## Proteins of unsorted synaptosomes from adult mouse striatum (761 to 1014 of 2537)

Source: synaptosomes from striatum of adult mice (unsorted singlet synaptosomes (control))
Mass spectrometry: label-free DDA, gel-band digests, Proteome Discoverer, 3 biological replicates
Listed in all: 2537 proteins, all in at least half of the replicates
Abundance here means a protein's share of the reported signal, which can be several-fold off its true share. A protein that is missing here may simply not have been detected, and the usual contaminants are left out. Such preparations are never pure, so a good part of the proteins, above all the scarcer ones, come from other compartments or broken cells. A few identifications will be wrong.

Kinesin-like protein KIF27 (Kif27): 94 ppm, known location: cytoplasm and cytoskeleton; COP9 signalosome complex subunit 1 (Gps1): 94 ppm, known location: cytoplasm and nucleus; Epidermal growth factor receptor substrate 15-like 1 (Eps15l1): 94 ppm, known location: cell membrane and nucleus; Actin-related protein 2/3 complex subunit 3 (Arpc3): 93 ppm, known location: cytoplasm and cytoskeleton; Neurabin-2 (Ppp1r9b): 93 ppm, known location: cytoplasm and cytoskeleton; Protein stum homolog (Stum): 93 ppm, known location: membrane; Proteasome subunit alpha type-5 (Psma5): 93 ppm, known location: cytoplasm and nucleus; Plastin-3 (Pls3): 93 ppm, known location: cytoplasm; Proteasome subunit alpha type-4 (Psma4): 93 ppm, known location: cytoplasm and nucleus; NADH-ubiquinone oxidoreductase chain 1 (Mtnd1): 93 ppm, known location: mitochondrion; Protein kinase C and casein kinase substrate in neurons protein 2 (Pacsin2): 92 ppm, known location: cytoplasm and cytoskeleton; 26S proteasome regulatory subunit 7 (Psmc2): 92 ppm, known location: cytoplasm; Bleomycin hydrolase (Blmh): 92 ppm, known location: cytoplasm and cytoplasmic granule; Guanine nucleotide-binding protein subunit alpha-13 (Gna13): 92 ppm, known location: membrane and melanosome; Diacylglycerol lipase-alpha (Dagla): 92 ppm, known location: cell membrane and cell projection; Dynactin subunit 3 (Dctn3): 92 ppm, known location: cytoplasm and cytoskeleton; Sorting nexin-2 (Snx2): 92 ppm, known location: early endosome membrane and cell projection; Neurobeachin (Nbea): 92 ppm, known location: membrane and endomembrane system.
Heat shock 70 kDa protein 1A (Hspa1a): 91 ppm, known location: cytoplasm and nucleus; Erlin-2 (Erlin2): 91 ppm, known location: endoplasmic reticulum; Voltage-dependent calcium channel gamma-8 subunit (Cacng8): 91 ppm, known location: cell membrane and postsynaptic density membrane; Glycerol kinase (Gk): 91 ppm, known location: mitochondrion and nucleus; Breakpoint cluster region protein (Bcr): 91 ppm, known location: postsynaptic density and cell projection; Arginase-1 (Arg1): 91 ppm, known location: cytoplasm and cytoplasmic granule; Proteasome subunit beta type-5 (Psmb5): 91 ppm, known location: cytoplasm and nucleus; 4-trimethylaminobutyraldehyde dehydrogenase (Aldh9a1): 90 ppm, known location: cytoplasm and cytosol; Serine/threonine-protein phosphatase 2A activator (Ptpa): 90 ppm, known location: cytoplasm and nucleus; Long-chain-fatty-acid--CoA ligase 1 (Acsl1): 90 ppm, known location: mitochondrion and peroxisome; Peptidyl-prolyl cis-trans isomerase D (Ppid): 90 ppm, known location: cytoplasm and nucleus; Phospholipid scramblase 3 (Plscr3): 90 ppm, known location: mitochondrion and nucleus; Glutathione hydrolase 7 (Ggt7): 89 ppm, known location: membrane; Cytosolic non-specific dipeptidase (Cndp2): 89 ppm, known location: cytoplasm; Cell cycle control protein 50A (Tmem30a): 89 ppm, known location: membrane and cell membrane; Kinesin heavy chain isoform 5C (Kif5c): 89 ppm, known location: cytoplasm and cytoskeleton; 3-ketoacyl-CoA thiolase, mitochondrial (Acaa2): 89 ppm, known location: mitochondrion; Ras-related protein Rab-18 (Rab18): 88 ppm, known location: endoplasmic reticulum and Golgi.
Disintegrin and metalloproteinase domain-containing protein 23 (Adam23): 86 ppm, known location: cell membrane and secreted; CDP-diacylglycerol--glycerol-3-phosphate 3-phosphatidyltransferase, mitochondrial (Pgs1): 86 ppm, known location: mitochondrion; Glia maturation factor beta (Gmfb): 86 ppm; ATP synthase F(0) complex subunit e, mitochondrial (Atp5me): 86 ppm, known location: mitochondrion; Ras-related protein Rab-5C (Rab5c): 86 ppm, known location: cell membrane and early endosome membrane; Kinesin-like protein KIF1A (Kif1a): 86 ppm, known location: cytoplasm and cytoskeleton; Solute carrier family 7 member 14 (Slc7a14): 85 ppm, known location: lysosome; Rap1 GTPase-activating protein 1 (Rap1gap): 85 ppm, known location: Golgi; Tumor protein D52 (Tpd52): 85 ppm; Aspartyl aminopeptidase (Dnpep): 85 ppm, known location: cytoplasm; Ankyrin repeat domain-containing protein 63 (Ankrd63): 85 ppm; Rab3 GTPase-activating protein non-catalytic subunit (Rab3gap2): 84 ppm, known location: cytoplasm and endoplasmic reticulum; Beta-synuclein (Sncb): 84 ppm, known location: cytoplasm; Vacuolar protein sorting-associated protein 51 homolog (Vps51): 84 ppm, known location: Golgi and recycling endosome; Ras-related protein Rab-5A (Rab5a): 83 ppm, known location: cell membrane and early endosome membrane; Microtubule-associated protein RP/EB family member 1 (Mapre1): 83 ppm, known location: cytoplasm and cytoskeleton; Toll-interacting protein (Tollip): 83 ppm, known location: cytoplasm and endosome; Proteasome subunit beta type-7 (Psmb7): 82 ppm, known location: cytoplasm and nucleus.
Serpin B6 (Serpinb6): 82 ppm, known location: cytoplasm; Sodium-coupled neutral amino acid transporter 3 (Slc38a3): 82 ppm, known location: cell membrane and basolateral cell membrane; Lysosome membrane protein 2 (Scarb2): 81 ppm, known location: lysosome; Guanine nucleotide-binding protein G(s) subunit alpha isoforms short (Gnas): 81 ppm, known location: cell membrane; Proline-rich transmembrane protein 1 (Prrt1): 81 ppm, known location: cell membrane and synapse; Electrogenic sodium bicarbonate cotransporter 1 (Slc4a4): 81 ppm, known location: basolateral cell membrane and cell membrane; Large neutral amino acids transporter small subunit 2 (Slc7a8): 81 ppm, known location: cell membrane and basolateral cell membrane; Cytochrome b5 type B (Cyb5b): 80 ppm, known location: mitochondrion; Cell adhesion molecule 1 (Cadm1): 80 ppm, known location: cell membrane and synaptic cell membrane; ADP-ribosylation factor-like protein 8B (Arl8b): 80 ppm, known location: late endosome membrane and lysosome; Protein kinase C epsilon type (Prkce): 79 ppm, known location: cytoplasm and cytoskeleton; 26S proteasome non-ATPase regulatory subunit 11 (Psmd11): 79 ppm; Cofilin-2 (Cfl2): 79 ppm, known location: nucleus and cytoplasm; Leucine-rich repeat and immunoglobulin-like domain-containing nogo receptor-interacting protein 1 (Lingo1): 79 ppm, known location: cell membrane; Very-long-chain 3-oxoacyl-CoA reductase (Hsd17b12): 79 ppm, known location: endoplasmic reticulum; Ras-related protein Rab-1B (Rab1b): 79 ppm, known location: cytoplasm and membrane; Myeloid-associated differentiation marker (Myadm): 79 ppm, known location: membrane; Dihydropteridine reductase (Qdpr): 78 ppm.
Inositol polyphosphate-5-phosphatase A (Inpp5a): 78 ppm, known location: cell membrane and cell projection; ATP synthase F(0) complex subunit k, mitochondrial (Atp5mk): 78 ppm, known location: mitochondrion; Caytaxin (Atcay): 78 ppm, known location: cell projection and axon; V-type proton ATPase subunit G 2 (Atp6v1g2): 77 ppm, known location: melanosome and cytoplasmic vesicle; Nucleosome assembly protein 1-like 4 (Nap1l4): 77 ppm, known location: nucleus and cytoplasm; Proteasome subunit beta type-6 (Psmb6): 77 ppm, known location: cytoplasm and nucleus; Amyloid-beta precursor protein (App): 77 ppm, known location: cell membrane and membrane; Secretory carrier-associated membrane protein 3 (Scamp3): 77 ppm, known location: membrane; Arf-GAP with GTPase, ANK repeat and PH domain-containing protein 3 (Agap3): 77 ppm, known location: cytoplasm; S-formylglutathione hydrolase (Esd): 77 ppm, known location: cytoplasm and cytoplasmic vesicle; Adenosine kinase (Adk): 76 ppm, known location: nucleus and cytoplasm; Actin-binding protein WASF1 (Wasf1): 76 ppm, known location: cytoplasm and cytoskeleton; NADH dehydrogenase [ubiquinone] 1 beta subcomplex subunit 3 (Ndufb3): 76 ppm, known location: mitochondrion; Ubiquitin carboxyl-terminal hydrolase 14 (Usp14): 75 ppm, known location: cytoplasm and cell membrane; Synaptobrevin homolog YKT6 (Ykt6): 75 ppm, known location: cytoplasm and cytosol; Phytanoyl-CoA hydroxylase-interacting protein (Phyhip): 75 ppm; Glutathione peroxidase 1 (Gpx1): 75 ppm, known location: cytoplasm and mitochondrion; NADH dehydrogenase [ubiquinone] iron-sulfur protein 7, mitochondrial (Ndufs7): 75 ppm, known location: mitochondrion.
Phosphatidate cytidylyltransferase 2 (Cds2): 75 ppm, known location: endoplasmic reticulum; Rab GTPase-binding effector protein 1 (Rabep1): 75 ppm, known location: cytoplasm and early endosome; Glypican-1 (Gpc1): 74 ppm, known location: cell membrane and endosome; SH3 and multiple ankyrin repeat domains protein 2 (Shank2): 74 ppm, known location: apical cell membrane and cytoplasm; K1HA_HUMAN: 74 ppm; Glutamate decarboxylase 1 (Gad1): 74 ppm; Voltage-gated potassium channel subunit beta-2 (Kcnab2): 74 ppm, known location: cytoplasm and membrane; Septin-2 (Septin2): 74 ppm, known location: cytoplasm and cytoskeleton; Ras-related protein Rab-23 (Rab23): 73 ppm, known location: cell membrane and cytoplasm; GTP-binding protein Di-Ras2 (Diras2): 73 ppm, known location: cell membrane; Isoaspartyl peptidase/L-asparaginase (Asrgl1): 73 ppm, known location: cytoplasm; Activator of 90 kDa heat shock protein ATPase homolog 1 (Ahsa1): 73 ppm, known location: cytoplasm and cytosol; Ran-specific GTPase-activating protein (Ranbp1): 73 ppm; Teneurin-4 (Tenm4): 73 ppm, known location: cell membrane and cell projection; Polyadenylate-binding protein 1 (Pabpc1): 73 ppm, known location: cytoplasm and stress granule; Ribosyldihydronicotinamide dehydrogenase [quinone] (Nqo2): 73 ppm, known location: cytoplasm; Serine beta-lactamase-like protein LACTB, mitochondrial (Lactb): 72 ppm, known location: mitochondrion; Voltage-dependent L-type calcium channel subunit beta-1 (Cacnb1): 72 ppm, known location: cell membrane and sarcolemma.
AP-1 complex subunit gamma-1 (Ap1g1): 72 ppm, known location: Golgi and cytoplasmic vesicle; Phosphoglucomutase-1 (Pgm1): 71 ppm, known location: cytoplasm; TBC1 domain family member 24 (Tbc1d24): 71 ppm, known location: cell membrane and cytoplasm; Macrophage migration inhibitory factor (Mif): 71 ppm, known location: secreted and cytoplasm; Drebrin-like protein (Dbnl): 71 ppm, known location: cytoplasm and cytoskeleton; Inorganic pyrophosphatase (Ppa1): 71 ppm, known location: cytoplasm; Hypoxanthine-guanine phosphoribosyltransferase (Hprt1): 71 ppm, known location: cytoplasm; Bifunctional purine biosynthesis protein ATIC (Atic): 71 ppm, known location: cytoplasm and cytosol; Calcineurin subunit B type 1 (Ppp3r1): 71 ppm, known location: cytoplasm and cytosol; Ryanodine receptor 2 (Ryr2): 71 ppm, known location: sarcoplasmic reticulum membrane; Inward rectifier potassium channel 4 (Kcnj4): 71 ppm, known location: cell membrane and postsynaptic cell membrane; Gelsolin (Gsn): 71 ppm, known location: cytoplasm and cytoskeleton; Protein NDRG3 (Ndrg3): 70 ppm; Synaptotagmin-12 (Syt12): 70 ppm, known location: cytoplasmic vesicle and secretory vesicle; Very-long-chain (3R)-3-hydroxyacyl-CoA dehydratase 3 (Hacd3): 70 ppm, known location: endoplasmic reticulum; Cholesterol 24-hydroxylase (Cyp46a1): 70 ppm, known location: endoplasmic reticulum and microsome membrane; Vesicle transport through interaction with t-SNAREs homolog 1B (Vti1b): 70 ppm, known location: early endosome membrane and late endosome membrane; Active breakpoint cluster region-related protein (Abr): 70 ppm, known location: cell projection and dendritic spine.
Cullin-5 (Cul5): 70 ppm, known location: nucleus; Adenylate kinase 4, mitochondrial (Ak4): 70 ppm, known location: mitochondrion; Serine/threonine-protein kinase MRCK beta (Cdc42bpb): 70 ppm, known location: cytoplasm and cell membrane; Mitochondrial Rho GTPase 1 (Rhot1): 70 ppm, known location: mitochondrion; Cytoplasmic dynein 1 intermediate chain 1 (Dync1i1): 69 ppm, known location: cytoplasm and chromosome; NADH dehydrogenase [ubiquinone] iron-sulfur protein 4, mitochondrial (Ndufs4): 69 ppm, known location: mitochondrion; COP9 signalosome complex subunit 2 (Cops2): 69 ppm, known location: cytoplasm and nucleus; 26S proteasome non-ATPase regulatory subunit 2 (Psmd2): 69 ppm; Cortactin-binding protein 2 (Cttnbp2): 69 ppm, known location: cytoplasm and cell cortex; UMP-CMP kinase (Cmpk1): 69 ppm, known location: nucleus and cytoplasm; Heat shock protein 75 kDa, mitochondrial (Trap1): 69 ppm, known location: mitochondrion; Acyl-coenzyme A thioesterase 9, mitochondrial (Acot9): 69 ppm, known location: mitochondrion; Cell death-inducing p53-target protein 1 (Cdip1): 68 ppm, known location: late endosome membrane and lysosome; N-terminal EF-hand calcium-binding protein 2 (Necab2): 68 ppm, known location: cytoplasm and cell projection; cAMP-dependent protein kinase type I-alpha regulatory subunit (Prkar1a): 68 ppm, known location: cell membrane; Striatin-4 (Strn4): 68 ppm, known location: cytoplasm and membrane; Tyrosine-protein phosphatase non-receptor type 9 (Ptpn9): 68 ppm, known location: cytoplasm; Glycerol-3-phosphate dehydrogenase [NAD(+)], cytoplasmic (Gpd1): 68 ppm, known location: cytoplasm.
Neutral amino acid transporter A (Slc1a4): 68 ppm, known location: membrane and melanosome; Exportin-7 (Xpo7): 68 ppm, known location: cytoplasm and nucleus; K1H5_HUMAN: 68 ppm; Acetyl-CoA acetyltransferase, cytosolic (Acat2): 67 ppm, known location: cytoplasm and cytosol; Protein SGT1 homolog (Sugt1): 67 ppm, known location: cytoplasm and nucleus; Neutral alpha-glucosidase AB (Ganab): 67 ppm, known location: endoplasmic reticulum and Golgi; Aspartate--tRNA ligase, cytoplasmic (Dars1): 67 ppm, known location: cytoplasm; Profilin-1 (Pfn1): 67 ppm, known location: cytoplasm and cytoskeleton; Serine/threonine-protein kinase DCLK1 (Dclk1): 66 ppm; Mitochondrial import inner membrane translocase subunit TIM44 (Timm44): 66 ppm, known location: mitochondrion; Beta-adducin (Add2): 66 ppm, known location: cytoplasm and cytoskeleton; Elongation factor 1-gamma (Eef1g): 66 ppm; VPS10 domain-containing receptor SorCS2 (Sorcs2): 66 ppm, known location: cell membrane and cell projection; Dematin (Dmtn): 66 ppm, known location: cytoplasm and cytosol; NADH dehydrogenase [ubiquinone] 1 subunit C2 (Ndufc2): 66 ppm, known location: mitochondrion; Cytochrome b-c1 complex subunit 7 (Uqcrb): 66 ppm, known location: mitochondrion; RAB11-binding protein RELCH (Relch): 65 ppm, known location: recycling endosome and Golgi; Mitochondrial outer membrane protein SLC25A46 (Slc25a46): 65 ppm, known location: mitochondrion.
Glutathione S-transferase Mu 5 (Gstm5): 65 ppm, known location: cytoplasm; NADH dehydrogenase [ubiquinone] 1 alpha subcomplex subunit 6 (Ndufa6): 65 ppm, known location: mitochondrion; Contactin-2 (Cntn2): 65 ppm, known location: cell membrane; Carnitine O-palmitoyltransferase 2, mitochondrial (Cpt2): 65 ppm, known location: mitochondrion; WD repeat-containing protein 37 (Wdr37): 65 ppm, known location: cytoplasm and nucleus; Mitochondrial fission process protein 1 (Mtfp1): 65 ppm, known location: mitochondrion; Copine-6 (Cpne6): 64 ppm, known location: cytoplasm and cell membrane; Peptidyl-prolyl cis-trans isomerase FKBP1A (Fkbp1a): 64 ppm, known location: cytoplasm and cytosol; Long-chain specific acyl-CoA dehydrogenase, mitochondrial (Acadl): 64 ppm, known location: mitochondrion; Proline-rich transmembrane protein 3 (Prrt3): 64 ppm, known location: membrane; Disintegrin and metalloproteinase domain-containing protein 11 (Adam11): 64 ppm, known location: presynaptic cell membrane and perikaryon; Brain-enriched guanylate kinase-associated protein (Begain): 64 ppm, known location: cytoplasm and membrane; Choline O-acetyltransferase (Chat): 64 ppm; Astrotactin-1 (Astn1): 64 ppm, known location: cell membrane and perikaryon; Cytochrome b-c1 complex subunit 8 (Uqcrq): 63 ppm, known location: mitochondrion; Adhesion G protein-coupled receptor L3 (Adgrl3): 63 ppm, known location: cell membrane and postsynaptic cell membrane; Ubiquilin-2 (Ubqln2): 63 ppm, known location: cytoplasm and nucleus; Cell division control protein 42 homolog (Cdc42): 63 ppm, known location: cell membrane and midbody.
Neutral cholesterol ester hydrolase 1 (Nceh1): 63 ppm, known location: cell membrane and microsome; Mitochondrial import inner membrane translocase subunit Tim29 (Timm29): 63 ppm, known location: mitochondrion; Retinol dehydrogenase 14 (Rdh14): 62 ppm; Monoglyceride lipase (Mgll): 62 ppm, known location: cytoplasm and cytosol; Cyclin-dependent kinase 5 (Cdk5): 62 ppm, known location: nucleus and cytoplasm; Potassium-transporting ATPase alpha chain 2 (Atp12a): 62 ppm, known location: apical cell membrane; Neurocan core protein (Ncan): 62 ppm, known location: secreted; Destrin (Dstn): 62 ppm; Cyclin-G-associated kinase (Gak): 62 ppm, known location: cytoplasm and perinuclear region; C-1-tetrahydrofolate synthase, cytoplasmic (Mthfd1): 62 ppm, known location: cytoplasm; Prelamin-A/C (Lmna): 62 ppm, known location: nucleus and nucleoplasm; Solute carrier family 12 member 2 (Slc12a2): 61 ppm, known location: basolateral cell membrane; Vascular cell adhesion protein 1 (Vcam1): 61 ppm, known location: cell membrane and secreted; Vacuolar protein sorting-associated protein 33B (Vps33b): 61 ppm, known location: late endosome membrane and lysosome; Vacuolar protein sorting-associated protein 53 homolog (Vps53): 61 ppm, known location: Golgi and endosome membrane; Citron Rho-interacting kinase (Cit): 61 ppm, known location: cytoplasm; Pyruvate dehydrogenase phosphatase regulatory subunit, mitochondrial (Pdpr): 61 ppm, known location: mitochondrion; Ras-related protein M-Ras (Mras): 61 ppm, known location: cell membrane.
OCIA domain-containing protein 1 (Ociad1): 61 ppm, known location: endosome; Hypoxia up-regulated protein 1 (Hyou1): 61 ppm, known location: endoplasmic reticulum; 3-hydroxyacyl-CoA dehydrogenase type-2 (Hsd17b10): 60 ppm, known location: mitochondrion; Tyrosine-protein phosphatase non-receptor type 5 (Ptpn5): 60 ppm, known location: endoplasmic reticulum and cytoplasm; Oxaloacetate tautomerase FAHD1, mitochondrial (Fahd1): 60 ppm, known location: mitochondrion and cytoplasm; Iron-sulfur clusters transporter ABCB7, mitochondrial (Abcb7): 60 ppm, known location: mitochondrion; Phospholipid transfer protein C2CD2L (C2cd2l): 60 ppm, known location: endoplasmic reticulum and cell membrane; Inactive hydroxysteroid dehydrogenase-like protein 1 (Hsdl1): 60 ppm, known location: mitochondrion; Vacuolar protein sorting-associated protein 26B (Vps26b): 60 ppm, known location: cytoplasm and membrane; F-box/LRR-repeat protein 16 (Fbxl16): 60 ppm; Catenin delta-1 (Ctnnd1): 59 ppm, known location: cell junction and adherens junction; Sodium/potassium-transporting ATPase subunit beta-3 (Atp1b3): 59 ppm, known location: apical cell membrane and basolateral cell membrane; Syntaxin-binding protein 5-like (Stxbp5l): 59 ppm, known location: cytoplasm and cell membrane; Proto-oncogene tyrosine-protein kinase Src (Src): 59 ppm, known location: cell membrane and mitochondrion; Stromal membrane-associated protein 1 (Smap1): 59 ppm, known location: cell membrane; Hemoglobin subunit beta-1 (Hbb-b1): 59 ppm; LIM zinc-binding domain-containing Nebulette (Nebl): 58 ppm, known location: cytoplasm; TOM1-like protein 2 (Tom1l2): 58 ppm.
NADH-cytochrome b5 reductase 1 (Cyb5r1): 58 ppm, known location: membrane; Vacuolar protein sorting-associated protein 45 (Vps45): 58 ppm, known location: Golgi and endosome membrane; Ras-related protein Rab-6A (Rab6a): 57 ppm, known location: Golgi and cytoplasmic vesicle; NADH dehydrogenase [ubiquinone] 1 beta subcomplex subunit 6 (Ndufb6): 57 ppm, known location: mitochondrion; Kelch repeat and BTB domain-containing protein 11 (Kbtbd11): 57 ppm; Leucine-rich repeat-containing protein 4B (Lrrc4b): 57 ppm, known location: membrane and presynaptic cell membrane; Hyaluronan and proteoglycan link protein 1 (Hapln1): 57 ppm, known location: secreted and extracellular space; Mitogen-activated protein kinase 10 (Mapk10): 57 ppm, known location: cytoplasm and membrane; Mitochondrial import receptor subunit TOM40B (Tomm40l): 57 ppm, known location: mitochondrion; Ribose-phosphate pyrophosphokinase 1 (Prps1): 56 ppm; 26S proteasome non-ATPase regulatory subunit 8 (Psmd8): 56 ppm; NADH dehydrogenase [ubiquinone] 1 beta subcomplex subunit 7 (Ndufb7): 56 ppm, known location: mitochondrion; Phospholipid phosphatase-related protein type 4 (Plppr4): 56 ppm, known location: postsynaptic density membrane; Epsin-1 (Epn1): 56 ppm, known location: cytoplasm and cell membrane; Serine/threonine-protein phosphatase PP1-beta catalytic subunit (Ppp1cb): 56 ppm, known location: cytoplasm and nucleus; NADH dehydrogenase [ubiquinone] iron-sulfur protein 6, mitochondrial (Ndufs6): 56 ppm, known location: mitochondrion; DnaJ homolog subfamily A member 2 (Dnaja2): 56 ppm, known location: membrane; AP-3 complex subunit mu-2 (Ap3m2): 56 ppm, known location: Golgi and cytoplasmic vesicle membrane.
Cyclin-Y (Ccny): 55 ppm, known location: cell membrane; Cytoplasmic dynein 1 intermediate chain 2 (Dync1i2): 55 ppm, known location: cytoplasm and cytoskeleton; Endophilin-A3 (Sh3gl3): 55 ppm, known location: cytoplasm and early endosome membrane; Ras-related protein Rab-21 (Rab21): 55 ppm, known location: endoplasmic reticulum and Golgi; Exportin-2 (Cse1l): 55 ppm, known location: cytoplasm and nucleus; Microtubule-associated protein 1 light chain 3 alpha (Map1lc3a): 55 ppm, known location: endomembrane system and cytoplasmic vesicle; Calcium/calmodulin-dependent protein kinase type II subunit gamma (Camk2g): 55 ppm, known location: sarcoplasmic reticulum membrane; Receptor expression-enhancing protein 5 (Reep5): 54 ppm, known location: endoplasmic reticulum and sarcoplasmic reticulum membrane; Calcium-dependent secretion activator 2 (Cadps2): 54 ppm, known location: cytoplasmic vesicle membrane and synapse; Coronin-1B (Coro1b): 54 ppm, known location: cytoplasm and cytoskeleton; Hepatocyte growth factor-regulated tyrosine kinase substrate (Hgs): 54 ppm, known location: cytoplasm and early endosome membrane; Synaptosomal-associated protein 47 (Snap47): 54 ppm, known location: endomembrane system and cytoplasm; Actin-related protein 2/3 complex subunit 5-like protein (Arpc5l): 54 ppm, known location: cytoplasm and cytoskeleton; Adhesion G protein-coupled receptor B3 (Adgrb3): 54 ppm, known location: cell membrane; Exocyst complex component 8 (Exoc8): 54 ppm, known location: cytoplasm and perinuclear region; GMP synthase [glutamine-hydrolyzing] (Gmps): 54 ppm, known location: cytoplasm and cytosol; Protein NDRG4 (Ndrg4): 54 ppm, known location: cytoplasm and cytosol; Mitochondrial import receptor subunit TOM22 homolog (Tomm22): 54 ppm, known location: mitochondrion.
Apolipoprotein E (Apoe): 54 ppm, known location: secreted and extracellular space; Sodium/hydrogen exchanger 1 (Slc9a1): 54 ppm, known location: cell membrane and basolateral cell membrane.